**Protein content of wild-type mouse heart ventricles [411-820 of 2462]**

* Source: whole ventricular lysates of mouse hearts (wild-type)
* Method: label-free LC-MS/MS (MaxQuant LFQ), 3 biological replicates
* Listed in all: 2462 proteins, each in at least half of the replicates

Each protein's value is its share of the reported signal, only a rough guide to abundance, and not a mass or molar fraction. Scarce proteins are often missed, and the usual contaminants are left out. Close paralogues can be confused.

| Gene | Name | Amount (ppm) |
| --- | --- | --- |
| Pmpca | Mitochondrial-processing peptidase subunit alpha | 270 |
| Rpl18 | Large ribosomal subunit protein eL18 | 260 |
| Jup | Junction plakoglobin | 260 |
| Cdh13 | Cadherin-13 | 260 |
| Ppp2cb | Serine/threonine-protein phosphatase 2A catalytic subunit beta isoform | 260 |
| Bsg | Basigin | 260 |
| Coq3 | Ubiquinone biosynthesis O-methyltransferase, mitochondrial | 260 |
| Apool | MICOS complex subunit Mic27 | 260 |
| Tsfm | Elongation factor Ts, mitochondrial | 260 |
| Col6a2 | Collagen alpha-2(VI) chain | 260 |
| Ahnak | AHNAK nucleoprotein | 260 |
| Atad1 | Outer mitochondrial transmembrane helix translocase | 260 |
| Cct8 | T-complex protein 1 subunit theta | 250 |
| Ehd1 | EH domain-containing protein 1 | 250 |
| Abhd11 | sn-1-specific diacylglycerol lipase ABHD11 | 250 |
| Coa3 | Cytochrome c oxidase assembly factor 3 homolog, mitochondrial | 250 |
| Fkbp1a | Peptidyl-prolyl cis-trans isomerase FKBP1A | 250 |
| Eif5a | Eukaryotic translation initiation factor 5A-1 | 250 |
| Nampt | Nicotinamide phosphoribosyltransferase | 250 |
| Akr7a2 | Aflatoxin B1 aldehyde reductase member 2 | 250 |
| Fkbp3 | Peptidyl-prolyl cis-trans isomerase FKBP3 | 250 |
| Rplp2 | Large ribosomal subunit protein P2 | 250 |
| Pcca | Propionyl-CoA carboxylase alpha chain, mitochondrial | 250 |
| Aco1 | Cytoplasmic aconitate hydratase | 240 |
| Uba1 | Ubiquitin-like modifier-activating enzyme 1 | 240 |
| Fxn | Frataxin, mitochondrial | 240 |
| Rpl9 | Large ribosomal subunit protein uL6 | 240 |
| Serpina1b | Serpina1a protein | 240 |
| Gcdh | Glutaryl-CoA dehydrogenase, mitochondrial | 240 |
| Mpc1 | Mitochondrial pyruvate carrier 1 | 240 |
| Gpx1 | Glutathione peroxidase 1 | 240 |
| Pdk2 | [Pyruvate dehydrogenase (acetyl-transferring)] kinase isozyme 2, mitochondrial | 240 |
| Rack1 | Small ribosomal subunit protein RACK1 | 240 |
| Rmdn1 | Regulator of microtubule dynamics protein 1 | 240 |
| Ahsg | Alpha-2-HS-glycoprotein | 230 |
| Cav1 | Caveolin-1 | 230 |
| Ak4 | Adenylate kinase 4, mitochondrial | 230 |
| Afg1l | AFG1-like ATPase | 230 |
| Glod4 | Glyoxalase domain-containing protein 4 | 230 |
| Rpl27a | Large ribosomal subunit protein uL15 | 230 |
| Agl | Glycogen debranching enzyme | 230 |
| Mtnd4 | NADH-ubiquinone oxidoreductase chain 4 | 230 |
| Calm3/Calm2/Calm1/… | Calmodulin-3 | 230 |
| Bckdhb | 2-oxoisovalerate dehydrogenase subunit beta, mitochondrial | 230 |
| Gsn | Gelsolin | 230 |
| Gnb2 | Guanine nucleotide-binding protein G(I)/G(S)/G(T) subunit beta-2 | 230 |
| Cox7a2l | Cytochrome c oxidase subunit 7A2-like, mitochondrial | 230 |
| Psma5 | Proteasome subunit alpha type-5 | 220 |
| Lypla1 | Acyl-protein thioesterase 1 | 220 |
| Gpx4 | Phospholipid hydroperoxide glutathione peroxidase GPX4 | 220 |
| Rpl21 | Large ribosomal subunit protein eL21 | 220 |
| Ctnna1 | Catenin alpha-1 | 220 |
| Cfl2 | Cofilin-2 | 220 |
| Rps25 | Small ribosomal subunit protein eS25 | 220 |
| Apoa2 | Apolipoprotein A-II | 220 |
| Gbp9 | cDNA sequence BC057170 | 220 |
| Mtnd1 | NADH-ubiquinone oxidoreductase chain 1 | 220 |
| Cat | Catalase | 220 |
| Iars2 | Isoleucine--tRNA ligase, mitochondrial | 220 |
| Rpl27 | Large ribosomal subunit protein eL27 | 220 |
| Lmna | Prelamin-A/C | 220 |
| Agk | Acylglycerol kinase, mitochondrial | 220 |
| Rps3a | Small ribosomal subunit protein eS1 | 210 |
| Tuba1b | Tubulin alpha-1B chain | 210 |
| Slc16a1 | Monocarboxylate transporter 1 | 210 |
| Stip1 | Stress-induced-phosphoprotein 1 | 210 |
| Palld | Palladin | 210 |
| Tagln2 | Transgelin-2 | 210 |
| Rpl4 | Large ribosomal subunit protein uL4 | 210 |
| Acadsb | Short/branched chain specific acyl-CoA dehydrogenase, mitochondrial | 210 |
| Rps8 | Small ribosomal subunit protein eS8 | 210 |
| Mcee | Methylmalonyl-CoA epimerase, mitochondrial | 210 |
| Eef1d | Elongation factor 1-delta | 210 |
| Hnrnpk | Heterogeneous nuclear ribonucleoprotein K | 210 |
| Rps18 | Small ribosomal subunit protein uS13 | 210 |
| Ank1 | Ankyrin-1 | 210 |
| Eif4h | Eukaryotic translation initiation factor 4H | 210 |
| Rps2 | Small ribosomal subunit protein uS5 | 210 |
| Rpl26 | Large ribosomal subunit protein uL24 | 210 |
| Fahd1 | Oxaloacetate tautomerase FAHD1, mitochondrial | 200 |
| Coq10a | Coenzyme Q-binding protein COQ10 homolog B, mitochondrial | 200 |
| Pcbp2 | Poly(rC)-binding protein 2 | 200 |
| Rpl13 | Large ribosomal subunit protein eL13 | 200 |
| Obscn | non-specific serine/threonine protein kinase | 200 |
| Rab1a | small monomeric GTPase | 200 |
| Adh5 | Alcohol dehydrogenase class-3 | 200 |
| Rps17 | Small ribosomal subunit protein eS17 | 200 |
| Slc2a4 | Solute carrier family 2, facilitated glucose transporter member 4 | 200 |
| Sorbs1 | Sorbin and SH3 domain containing 1 | 200 |
| Dcn | Decorin | 200 |
| Ak2 | Adenylate kinase 2, mitochondrial | 200 |
| Ckb | Creatine kinase B-type | 200 |
| Scp2 | Sterol carrier protein 2 | 190 |
| Txlnb | Beta-taxilin | 190 |
| Psmb5 | Proteasome subunit beta type-5 | 190 |
| Rpl6 | Large ribosomal subunit protein eL6 | 190 |
| Nol3 | Nucleolar protein 3 | 190 |
| Afg3l2 | Mitochondrial inner membrane m-AAA protease component AFG3L2 | 190 |
| Aldh5a1 | Succinate-semialdehyde dehydrogenase, mitochondrial | 190 |
| Pcbp1 | Poly(rC)-binding protein 1 | 190 |
| Timm8a1 | Mitochondrial import inner membrane translocase subunit Tim8 A | 190 |
| Me3 | NADP-dependent malic enzyme, mitochondrial | 190 |
| Apobec2 | C->U-editing enzyme APOBEC-2 | 190 |
| Slmap | Sarcolemmal membrane-associated protein | 190 |
| Pdlim1 | PDZ and LIM domain protein 1 | 190 |
| Rpl11 | Large ribosomal subunit protein uL5 | 190 |
| Gda | Guanine deaminase | 190 |
| C3 | Complement C3 | 190 |
| Hspa4 | Heat shock 70 kDa protein 4 | 190 |
| Aldh1a1 | Aldehyde dehydrogenase 1A1 | 190 |
| Rplp0 | Large ribosomal subunit protein uL10 | 190 |
| Itga6 | Integrin alpha-6 | 190 |
| Gyg1 | Glycogenin-1 | 190 |
| Col4a1 | Collagen alpha-1(IV) chain | 180 |
| Hk1 | Hexokinase-1 | 180 |
| Hspb8 | Heat shock protein beta-8 | 180 |
| Txnrd2 | Thioredoxin reductase 2, mitochondrial | 180 |
| Coq6 | Ubiquinone biosynthesis monooxygenase COQ6, mitochondrial | 180 |
| Stom | Stomatin | 180 |
| Rps15a | Small ribosomal subunit protein uS8 | 180 |
| Cbr4 | 3-oxoacyl-[acyl-carrier-protein] reductase | 180 |
| Letm1 | Mitochondrial proton/calcium exchanger protein | 180 |
| Mccc2 | Methylcrotonoyl-CoA carboxylase beta chain, mitochondrial | 180 |
| Mug1 | Murinoglobulin-1 | 180 |
| Rtn2 | Reticulon-2 | 180 |
| Pcmt1 | Protein-L-isoaspartate(D-aspartate) O-methyltransferase | 180 |
| Tns1 | Tensin-1 | 180 |
| C1qbp | Complement component 1 Q subcomponent-binding protein, mitochondrial | 180 |
| Itga7 | Integrin alpha-7 | 180 |
| Igkc | Immunoglobulin kappa constant | 180 |
| Fau | Small ribosomal subunit protein eS30 | 180 |
| Tjp2 | Tight junction protein 2 | 180 |
| Gfm1 | Elongation factor G, mitochondrial | 170 |
| Tubb5 | Tubulin beta-5 chain | 170 |
| Phka1 | Phosphorylase b kinase regulatory subunit alpha, skeletal muscle isoform | 170 |
| Mff | Mitochondrial fission factor | 170 |
| Ablim1 | Actin-binding LIM protein 1 | 170 |
| Rab7a | Ras-related protein Rab-7a | 170 |
| S100a10 | Protein S100-A10 | 170 |
| Gnpda1 | Glucosamine-6-phosphate deaminase 1 | 170 |
| Rtn4ip1 | NAD(P)H oxidoreductase RTN4IP1, mitochondrial | 170 |
| Rps3 | Small ribosomal subunit protein uS3 | 170 |
| Psmd2 | 26S proteasome non-ATPase regulatory subunit 2 | 170 |
| Coq5 | 2-methoxy-6-polyprenyl-1,4-benzoquinol methylase, mitochondrial | 170 |
| Acad9 | Complex I assembly factor ACAD9, mitochondrial | 170 |
| Trap1 | Heat shock protein 75 kDa, mitochondrial | 170 |
| Tcap | Telethonin | 170 |
| Cct3 | T-complex protein 1 subunit gamma | 170 |
| Mylk | Myosin light chain kinase, smooth muscle | 170 |
| Pnp | Purine nucleoside phosphorylase | 170 |
| Tpt1 | Translationally-controlled tumor protein | 170 |
| Bphl | Serine hydrolase BPHL | 170 |
| Rpl24 | Large ribosomal subunit protein eL24 | 170 |
| Ddi2 | Protein DDI1 homolog 2 | 170 |
| Fis1 | Mitochondrial fission 1 protein | 170 |
| Esd | S-formylglutathione hydrolase | 170 |
| Eef1g | Elongation factor 1-gamma | 170 |
| Actr1a | Alpha-centractin | 170 |
| Slirp | SRA stem-loop-interacting RNA-binding protein, mitochondrial | 170 |
| Pacsin2 | Protein kinase C and casein kinase substrate in neurons protein 2 | 170 |
| Cyb5r3 | NADH-cytochrome b5 reductase 3 | 170 |
| Hmgb1 | High mobility group protein B1 | 170 |
| Perm1 | PGC-1 and ERR-induced regulator in muscle protein 1 | 170 |
| Rala | Ras-related protein Ral-A | 160 |
| Eef1b | Elongation factor 1-beta | 160 |
| Isca2 | Iron-sulfur cluster assembly 2 homolog, mitochondrial | 160 |
| Sqor | Sulfide:quinone oxidoreductase, mitochondrial | 160 |
| Tln2 | Talin-2 | 160 |
| Rpl7a | Large ribosomal subunit protein eL8 | 160 |
| Serpinb6 | Serpin B6 | 160 |
| Bckdha | 2-oxoisovalerate dehydrogenase subunit alpha, mitochondrial | 160 |
| Timm44 | Mitochondrial import inner membrane translocase subunit TIM44 | 160 |
| Dmd | Dystrophin | 160 |
| Echdc3 | Enoyl-CoA hydratase domain-containing protein 3, mitochondrial | 160 |
| Mlycd | Malonyl-CoA decarboxylase, mitochondrial | 160 |
| Txn | Thioredoxin | 160 |
| Acyp2 | Acylphosphatase-2 | 160 |
| Atp5if1 | ATPase inhibitor, mitochondrial | 160 |
| Lamb1 | Laminin subunit beta-1 | 160 |
| Hnrnpl | Heterogeneous nuclear ribonucleoprotein L | 160 |
| Acaa1a | 3-ketoacyl-CoA thiolase A, peroxisomal | 160 |
| Pgm5 | Phosphoglucomutase-like protein 5 | 160 |
| Micos13 | MICOS complex subunit MIC13 | 160 |
| Acad8 | Isobutyryl-CoA dehydrogenase, mitochondrial | 150 |
| Mtfp1 | Mitochondrial fission process protein 1 | 150 |
| Ppp1cb | Serine/threonine-protein phosphatase PP1-beta catalytic subunit | 150 |
| Hrc | Histidine rich calcium binding protein | 150 |
| Ak3 | GTP:AMP phosphotransferase AK3, mitochondrial | 150 |
| Tpm4 | Tropomyosin alpha-4 chain | 150 |
| Fn1 | Fibronectin | 150 |
| Nfs1 | Cysteine desulfurase | 150 |
| Rps7 | Small ribosomal subunit protein eS7 | 150 |
| Ptgr2 | Prostaglandin reductase 2 | 150 |
| Gsta4 | Glutathione S-transferase A4 | 150 |
| Naxe | NAD(P)H-hydrate epimerase | 150 |
| Pgls | 6-phosphogluconolactonase | 150 |
| Vps35 | Vacuolar protein sorting-associated protein 35 | 150 |
| Rps9 | Small ribosomal subunit protein uS4 | 150 |
| Gnai2 | Guanine nucleotide-binding protein G(i) subunit alpha-2 | 150 |
| Nt5c3a | Cytosolic 5'-nucleotidase 3A | 150 |
| Snta1 | Alpha-1-syntrophin | 150 |
| Flot2 | Flotillin-2 | 150 |
| Ethe1 | Persulfide dioxygenase ETHE1, mitochondrial | 150 |
| Rps16 | Small ribosomal subunit protein uS9 | 150 |
| Sptb | Spectrin beta chain, erythrocytic | 150 |
| Cyb5b | Cytochrome b5 type B | 150 |
| Dpep1 | Dipeptidase 1 | 150 |
| Psma2 | Proteasome subunit alpha type-2 | 150 |
| Arpc3 | Actin-related protein 2/3 complex subunit 3 | 150 |
| Prxl2b | Prostamide/prostaglandin F synthase | 140 |
| Plin4 | Perilipin-4 | 140 |
| Rpn2 | Dolichyl-diphosphooligosaccharide--protein glycosyltransferase subunit 2 | 140 |
| Aimp1 | Aminoacyl tRNA synthase complex-interacting multifunctional protein 1 | 140 |
| Psma6 | Proteasome subunit alpha type-6 | 140 |
| Psmb4 | Proteasome subunit beta type-4 | 140 |
| Adhfe1 | Hydroxyacid-oxoacid transhydrogenase, mitochondrial | 140 |
| Eif4a2 | Eukaryotic initiation factor 4A-II | 140 |
| Kng1 | Kininogen-1 | 140 |
| Me1 | NADP-dependent malic enzyme | 140 |
| Ppp1r11 | E3 ubiquitin-protein ligase PPP1R11 | 140 |
| Endog | Endonuclease G, mitochondrial | 140 |
| Actn1 | F-actin cross-linking protein | 140 |
| Pdk1 | [Pyruvate dehydrogenase (acetyl-transferring)] kinase isozyme 1, mitochondrial | 140 |
| Nit2 | Omega-amidase NIT2 | 140 |
| Tagln | Transgelin | 140 |
| Speg | Striated muscle-specific serine/threonine-protein kinase | 140 |
| Psma3 | Proteasome subunit alpha type-3 | 140 |
| Tax1bp3 | Tax1-binding protein 3 | 140 |
| Lztfl1 | Leucine zipper transcription factor-like protein 1 | 140 |
| Qdpr | Dihydropteridine reductase | 140 |
| Ces1c | Carboxylesterase 1C | 140 |
| Emd | Emerin | 130 |
| Rps19 | Small ribosomal subunit protein eS19 | 130 |
| Arpc4 | Actin-related protein 2/3 complex subunit 4 | 130 |
| Gypa | Glycophorin-A | 130 |
| Pabpc4 | Polyadenylate-binding protein | 130 |
| Ccdc90b | Coiled-coil domain-containing protein 90B, mitochondrial | 130 |
| Xirp1 | Xin actin-binding repeat-containing protein 1 | 130 |
| H1-2 | Histone H1.2 | 130 |
| Dync1h1 | Cytoplasmic dynein 1 heavy chain 1 | 130 |
| Msra | Mitochondrial peptide methionine sulfoxide reductase | 130 |
| Pfkl | ATP-dependent 6-phosphofructokinase, liver type | 130 |
| Hdhd2 | Haloacid dehalogenase-like hydrolase domain-containing protein 2 | 130 |
| Acp1 | Low molecular weight phosphotyrosine protein phosphatase | 130 |
| Cct2 | T-complex protein 1 subunit beta | 130 |
| Col1a1 | Collagen alpha-1(I) chain | 130 |
| Sirt5 | NAD-dependent protein deacylase sirtuin-5, mitochondrial | 130 |
| Psmd11 | 26S proteasome non-ATPase regulatory subunit 11 | 130 |
| Dysf | Dysferlin | 130 |
| Ywhah | 14-3-3 protein eta | 130 |
| Pacsin3 | Protein kinase C and casein kinase II substrate protein 3 | 130 |
| Rps14 | Small ribosomal subunit protein uS11 | 130 |
| Rtn3 | Reticulon-3 | 130 |
| Rpl23a | Large ribosomal subunit protein uL23 | 130 |
| Asrgl1 | Isoaspartyl peptidase/L-asparaginase | 130 |
| Ppa1 | Inorganic pyrophosphatase | 130 |
| Atic | Bifunctional purine biosynthesis protein ATIC | 130 |
| Sar1b | Small COPII coat GTPase SAR1B | 130 |
| Tomm22 | Mitochondrial import receptor subunit TOM22 homolog | 130 |
| Hnrnpu | Heterogeneous nuclear ribonucleoprotein U | 130 |
| Dguok | Deoxyguanosine kinase, mitochondrial | 130 |
| Tmem143 | Transmembrane protein 143 | 120 |
| Gpx3 | Glutathione peroxidase 3 | 120 |
| Maob | Amine oxidase [flavin-containing] B | 120 |
| Dglucy | D-glutamate cyclase, mitochondrial | 120 |
| Kpnb1 | Importin subunit beta-1 | 120 |
| Nit1 | Deaminated glutathione amidase | 120 |
| Lpl | Lipoprotein lipase | 120 |
| Lman1 | Protein ERGIC-53 | 120 |
| Hmgcl | Hydroxymethylglutaryl-CoA lyase, mitochondrial | 120 |
| Ube2v1 | Ubiquitin-conjugating enzyme E2 variant 1 | 120 |
| Uchl3/Uchl4 | Ubiquitin carboxyl-terminal hydrolase isozyme L3 | 120 |
| Apoe | Apolipoprotein E | 120 |
| Atpaf1 | ATP synthase mitochondrial F1 complex assembly factor 1 | 120 |
| Macroh2a1 | Core histone macro-H2A.1 | 120 |
| Ctsb | Cathepsin B | 120 |
| Slc25a46 | Mitochondrial outer membrane protein SLC25A46 | 120 |
| Cbr1 | Carbonyl reductase [NADPH] 1 | 120 |
| Echdc2 | Enoyl-CoA hydratase domain-containing protein 2, mitochondrial | 120 |
| Ctnna3 | Catenin alpha-3 | 120 |
| Anp32a | Acidic leucine-rich nuclear phosphoprotein 32 family member A | 120 |
| Rps13 | Small ribosomal subunit protein uS15 | 120 |
| Col4a2 | Collagen alpha-2(IV) chain | 120 |
| Suox | Sulfite oxidase, mitochondrial | 120 |
| Fech | Ferrochelatase, mitochondrial | 120 |
| Ran/Rasl2-9 | GTP-binding nuclear protein Ran | 120 |
| Coq7 | NADPH-dependent 3-demethoxyubiquinone 3-hydroxylase, mitochondrial | 120 |
| Calr | Calreticulin | 120 |
| P4hb | Protein disulfide-isomerase | 120 |
| Psma1 | Proteasome subunit alpha type-1 | 120 |
| Twf2 | Twinfilin-2 | 120 |
| Glrx3 | Glutaredoxin-3 | 120 |
| Tubb2a | Tubulin beta-2A chain | 120 |
| Akr1b7 | Aldo-keto reductase family 1 member B7 | 120 |
| Wars1 | Tryptophan--tRNA ligase, cytoplasmic | 120 |
| Mavs | Mitochondrial antiviral-signaling protein | 120 |
| Rbbp9 | Serine hydrolase RBBP9 | 110 |
| Mrpl12 | Large ribosomal subunit protein bL12m | 110 |
| Cast | Calpastatin | 110 |
| Ssbp1 | Single-stranded DNA-binding protein, mitochondrial | 110 |
| Serpinh1 | Serpin H1 | 110 |
| Sgcb | Beta-sarcoglycan | 110 |
| Phpt1 | 14 kDa phosphohistidine phosphatase | 110 |
| Ube2d2/Ube2d3 | Ubiquitin-conjugating enzyme E2 D2 | 110 |
| Psma7 | Proteasome subunit alpha type-7 | 110 |
| Atp6v1b2 | V-type proton ATPase subunit B, brain isoform | 110 |
| Gm49804 | Small ribosomal subunit protein eS10 | 110 |
| Actr2 | Actin-related protein 2 | 110 |
| Rpl15 | Large ribosomal subunit protein eL15 | 110 |
| Mmut | Methylmalonyl-CoA mutase, mitochondrial | 110 |
| Atp6v1a | V-type proton ATPase catalytic subunit A | 110 |
| Msi2 | RNA-binding protein Musashi homolog 2 | 110 |
| Tomm40 | Mitochondrial import receptor subunit TOM40 homolog | 110 |
| Nid2 | Nidogen-2 | 110 |
| Farsb | Phenylalanine--tRNA ligase beta subunit | 110 |
| Cct4 | T-complex protein 1 subunit delta | 110 |
| Fah | Fumarylacetoacetase | 110 |
| Sgca | Alpha-sarcoglycan | 110 |
| Apoa4 | Apolipoprotein A-IV | 110 |
| Nppa | Natriuretic peptides A | 110 |
| Tigar | Fructose-2,6-bisphosphatase TIGAR | 110 |
| Capzb | F-actin-capping protein subunit beta | 110 |
| Eif1/Eif1b | Eukaryotic translation initiation factor 1 | 110 |
| Cisd3 | CDGSH iron-sulfur domain-containing protein 3, mitochondrial | 110 |
| Art3 | Ecto-ADP-ribosyltransferase 3 | 110 |
| Opa3 | Optic atrophy 3 protein homolog | 110 |
| Dynlrb1 | Dynein light chain roadblock-type 1 | 110 |
| Rpl28 | Large ribosomal subunit protein eL28 | 110 |
| Epb41 | Protein 4.1 | 110 |
| Cct6a | T-complex protein 1 subunit zeta | 110 |
| Mix23 | Protein MIX23 | 110 |
| Eif2s3x | Eukaryotic translation initiation factor 2 subunit 3, X-linked | 110 |
| Bcam | Basal cell adhesion molecule | 110 |
| Txnl1 | Thioredoxin-like protein 1 | 110 |
| Sccpdh | Saccharopine dehydrogenase-like oxidoreductase | 110 |
| Abcb8 | Mitochondrial potassium channel ATP-binding subunit | 110 |
| Clpp | ATP-dependent Clp protease proteolytic subunit, mitochondrial | 110 |
| Idh1 | Isocitrate dehydrogenase [NADP] cytoplasmic | 110 |
| Gpc1 | Glypican-1 | 110 |
| Tmem11 | Transmembrane protein 11, mitochondrial | 110 |
| Fam210a | Protein FAM210A | 110 |
| Nfu1 | NFU1 iron-sulfur cluster scaffold homolog, mitochondrial | 110 |
| Spta1 | Spectrin alpha chain, erythrocytic 1 | 110 |
| Rps20 | Small ribosomal subunit protein uS10 | 110 |
| Anxa11 | Annexin A11 | 110 |
| Cyb5a | Cytochrome b5 | 110 |
| Armc1 | Armadillo repeat-containing protein 1 | 110 |
| Synpo | Synaptopodin | 110 |
| Tubb1 | Tubulin beta-1 chain | 110 |
| Pam16 | Mitochondrial import inner membrane translocase subunit TIM16 | 110 |
| Lmo7 | LIM domain only 7 | 110 |
| Ociad1 | OCIA domain-containing protein 1 | 110 |
| Rpn1 | Dolichyl-diphosphooligosaccharide--protein glycosyltransferase subunit 1 | 110 |
| Gstz1 | Maleylacetoacetate isomerase | 110 |
| Lamtor3 | Ragulator complex protein LAMTOR3 | 110 |
| Cops8 | COP9 signalosome complex subunit 8 | 110 |
| Oxsr1 | Serine/threonine-protein kinase OSR1 | 110 |
| Myl1 | Myosin light chain 1/3, skeletal muscle isoform | 100 |
| Mrrf | Ribosome-recycling factor, mitochondrial | 100 |
| Cfh | Complement factor H | 100 |
| Myl12b | Myosin regulatory light chain 12B | 100 |
| Iba57 | Iron-sulfur cluster assembly factor IBA57, mitochondrial | 100 |
| Sdr39u1 | Epimerase family protein SDR39U1 | 100 |
| Sgcd | Delta-sarcoglycan | 100 |
| Impa1 | Inositol monophosphatase 1 | 100 |
| Mpi | Mannose-6-phosphate isomerase | 100 |
| Rpl17 | Large ribosomal subunit protein uL22 | 100 |
| Ctnnb1 | Catenin beta-1 | 100 |
| Rps12 | Small ribosomal subunit protein eS12 | 100 |
| Ywhab | 14-3-3 protein beta/alpha | 100 |
| Hsp90aa1 | Heat shock protein HSP 90-alpha | 100 |
| Rps4x | Small ribosomal subunit protein eS4 | 100 |
| Synpo2 | Synaptopodin-2 | 100 |
| Map2k4 | Dual specificity mitogen-activated protein kinase kinase 4 | 100 |
| Dars1 | Aspartate--tRNA ligase, cytoplasmic | 100 |
| Prkar1a | cAMP-dependent protein kinase type I-alpha regulatory subunit | 100 |
| Gys1 | Glycogen [starch] synthase, muscle | 100 |
| Ilk | Scaffold protein ILK | 100 |
| Nexn | Nexilin | 100 |
| Mtpn | Myotrophin | 100 |
| G3bp1 | Ras GTPase-activating protein-binding protein 1 | 100 |
| Adss1 | Adenylosuccinate synthetase isozyme 1 | 100 |
| Cfl1 | Cofilin-1 | 100 |
| Capns1 | Calpain small subunit 1 | 100 |
| Bcl2l13 | Bcl-2-like protein 13 | 99 |
| Uqcrh | Cytochrome b-c1 complex subunit 6, mitochondrial | 99 |
| Synpo2l | Synaptopodin 2-like protein | 99 |
| Hnrnpa3 | Heterogeneous nuclear ribonucleoprotein A3 | 99 |
| Ahcy | Adenosylhomocysteinase | 99 |
| Kyat1 | Kynurenine--oxoglutarate transaminase 1 | 99 |
| Cap2 | Adenylyl cyclase-associated protein 2 | 99 |
| Dnm1l | Dynamin-1-like protein | 98 |
| Clic4 | Chloride intracellular channel protein 4 | 98 |
| Grpel1 | GrpE protein homolog 1, mitochondrial | 98 |
| Gpd1 | Glycerol-3-phosphate dehydrogenase [NAD(+)], cytoplasmic | 98 |
| Vapa | Vesicle-associated membrane protein-associated protein A | 98 |
| Nqo1 | NAD(P)H dehydrogenase [quinone] 1 | 97 |
| Hhatl | Protein-cysteine N-palmitoyltransferase HHAT-like protein | 97 |
| Ighg2c | Ig gamma-2A chain C region secreted form | 97 |
| Psme1 | Proteasome activator complex subunit 1 | 97 |
| Mpst | 3-mercaptopyruvate sulfurtransferase | 97 |
| Mgll | Monoglyceride lipase | 96 |
| Actn4 | Alpha-actinin-4 | 96 |
| Col15a1 | Collagen alpha-1(XV) chain | 96 |
| Xdh | Xanthine dehydrogenase/oxidase | 95 |
| Vwa1 | von Willebrand factor A domain-containing protein 1 | 95 |
| Pdia6 | Protein disulfide-isomerase A6 | 94 |
| Otub1 | Ubiquitin thioesterase OTUB1 | 94 |
| Arpc2 | Actin-related protein 2/3 complex subunit 2 | 94 |
| Tango2 | Transport and Golgi organization 2 homolog | 93 |